# Pleurotus ostreatus PLEOSDRAFT_1087603 – 60S ribosomal protein L27

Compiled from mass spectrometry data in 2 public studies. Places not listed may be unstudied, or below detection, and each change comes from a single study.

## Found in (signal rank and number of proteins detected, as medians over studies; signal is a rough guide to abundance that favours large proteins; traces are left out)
- cultured cells: no. 76 of 3500 (2 studies, 74 to 79)

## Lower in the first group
- xylose only vs glucose only as carbon source, in Pleurotus ostreatus mycelium grown in submerged culture: 1.9× (n=2)
- 30% glucose/70% xylose vs glucose only as carbon source, in Pleurotus ostreatus mycelium grown in submerged culture: 2.2× (n=2)